== Proteins co-purifying with GFP-tagged wild-type ERCC1 versus GFP alone in UV-irradiated human ERCC1-knockout cells ==

The ERCC1-XPF endonuclease makes the incision 5' to a lesion during nucleotide excision repair, the main pathway that removes UV-induced DNA damage, and it also acts in crosslink and break repair through the SLX4 scaffold. ERCC1-deficient human cells expressing GFP-tagged wild-type ERCC1 or GFP alone were exposed to 20 J/m2 UV and harvested 1 h later. GFP-tagged proteins were captured with anti-GFP beads from nuclease-treated lysates, and the co-purifying proteins were identified by label-free mass spectrometry.

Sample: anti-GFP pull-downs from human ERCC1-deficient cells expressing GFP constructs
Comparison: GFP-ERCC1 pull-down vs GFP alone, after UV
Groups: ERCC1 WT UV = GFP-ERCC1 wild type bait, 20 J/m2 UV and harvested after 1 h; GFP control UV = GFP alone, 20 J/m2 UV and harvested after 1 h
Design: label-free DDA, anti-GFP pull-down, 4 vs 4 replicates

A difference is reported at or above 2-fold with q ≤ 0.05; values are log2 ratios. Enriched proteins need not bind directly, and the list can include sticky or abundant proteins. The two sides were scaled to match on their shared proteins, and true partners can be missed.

Of 518 proteins tested, 33 were enriched.

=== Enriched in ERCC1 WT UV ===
ERCC1: +11.2, 4/4 agree; SLX4: +10.7, 4/4 agree; ERCC4: +10.2, 4/4 agree; BAG2: +2.6, 4/4 agree; RPS16: +2.2, 4/4 agree; RPS9: +2.2, 4/4 agree; TIMM50: +2.1, 4/4 agree; RPS3: +2.1, 4/4 agree; PRDX6: +1.9, 4/4 agree; SLC25A13: +1.8, 4/4 agree; PGAM5: +1.8, 4/4 agree.
RPS4X/RPS4Y1: +1.8, 4/4 agree; ST13/ST13P5/ST13P4: +1.7, 4/4 agree; RPS25: +1.6, 4/4 agree; APMAP: +1.6, 4/4 agree; STIP1: +1.6, 4/4 agree; HSPA8: +1.5, 4/4 agree; RPS13: +1.5, 4/4 agree; HSPA1B/HSPA1A: +1.5, 4/4 agree; DNAJA1: +1.5, 4/4 agree; RPS19: +1.5, 4/4 agree; SLC1A5: +1.3, 4/4 agree.
RCN2: +1.3, 4/4 agree; RPS6: +1.2, 4/4 agree; MYO1C: +1.1, 4/4 agree; CAD: +1.1, 4/4 agree; MSH6: +1.1, 4/4 agree; RUVBL1: +1.0, 4/4 agree.

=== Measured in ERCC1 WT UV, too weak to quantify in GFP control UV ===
SLX4IP: 4/4 replicates; RPS28: 4/4 replicates; RPSA: 4/4 replicates; RPS3A: 4/4 replicates; CSNK2A1/CSNK2A3: 4/4 replicates.

XPF and the scaffold SLX4 are enriched more than a thousand-fold alongside the bait, and SLX4IP is detected only with ERCC1, so the ERCC1-XPF-SLX4 assembly dominates the specific signal. The remaining hits are mainly chaperones and small ribosomal subunit proteins at modest enrichment, typical background for GFP pull-downs.